Usp12 (ubiquitinyl hydrolase 1) in Rattus norvegicus

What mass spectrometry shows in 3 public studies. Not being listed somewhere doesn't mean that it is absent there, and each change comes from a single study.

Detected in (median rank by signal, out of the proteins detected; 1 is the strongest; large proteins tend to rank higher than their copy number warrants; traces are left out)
  hippocampus; rank 3400 of 6800 (2 studies, 3100 to 3600)

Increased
  3 days of differentiation vs undifferentiated myoblasts [membrane-enriched fraction of rat L6 myoblast cell line differentiated into myotubes]: 1.4× (n=3)
  7-day myotubes vs undifferentiated myoblasts [membrane-enriched fraction of rat L6 myoblast cell line differentiated into myotubes]: 1.4× (n=3)